**1,4-dihydroxy-2-naphthoyl-CoA synthase (DHNA-CoA synthase) (EC 4.1.3.36) (menB) in Bacteroides thetaiotaomicron [Q89YM9]**

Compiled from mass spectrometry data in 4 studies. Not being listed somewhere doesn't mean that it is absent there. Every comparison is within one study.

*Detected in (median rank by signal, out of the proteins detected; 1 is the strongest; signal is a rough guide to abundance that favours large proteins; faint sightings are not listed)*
* cultured cells (Bacteroides thetaiotaomicron with Agathobacter rectalis)	#370 of 2000 (1 study)
* cultured cells	#490 of 1900 (4 studies, 380 to 600)

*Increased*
* whole cells of Bacteroides thetaiotaomicron VPI-5482 | BT1221 (G6PDH) deletion vs wild type | 1.8-fold (n=6)

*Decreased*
* Bacteroides thetaiotaomicron VPI-5482 cultures in minimal medium | egg-white protein vs glucose as sole carbon source | 1.6-fold (n=3)
* Bacteroides thetaiotaomicron VPI-5482 cultures in minimal medium | mucin vs glucose as sole carbon source | 1.7-fold (n=3)